AP1S2, AP complex subunit sigma in Gallus gallus

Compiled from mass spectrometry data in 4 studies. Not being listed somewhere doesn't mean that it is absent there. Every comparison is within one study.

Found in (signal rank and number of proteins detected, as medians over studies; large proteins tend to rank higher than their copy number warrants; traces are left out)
- chondrogenic micromass culture	#1700 of 5900 (1 study)
- liver	#1700 of 5300 (1 study)
- DT40 cells	#2800 of 6100 (1 study)
- brain	#3000 of 6300 (1 study)